Rpl23 (Large ribosomal subunit protein uL14), Cricetulus griseus

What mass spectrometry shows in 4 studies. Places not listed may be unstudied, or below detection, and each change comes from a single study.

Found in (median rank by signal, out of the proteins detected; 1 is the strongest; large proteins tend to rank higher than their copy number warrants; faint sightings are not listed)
• CHO-K1 cells	no. 350 of 3700 (4 studies, 81 to 550)
• CHO-K1GS cells	no. 750 of 4700 (1 study)

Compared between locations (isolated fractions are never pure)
• small extracellular vesicles vs soluble host cell protein, late death phase — Cricetulus griseus CHO-K1 cells — quantified only in EV late death (n=2)